EOG090X097L – Very-long-chain enoyl-CoA reductase, Daphnia magna

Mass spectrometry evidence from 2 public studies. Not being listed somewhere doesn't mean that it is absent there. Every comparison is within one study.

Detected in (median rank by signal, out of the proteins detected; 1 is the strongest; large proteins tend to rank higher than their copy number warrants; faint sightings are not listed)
- whole body; #1200 of 4400 (1 study)
- gut; #1300 of 5000 (1 study)
- whole organism; #1300 of 2300 (1 study)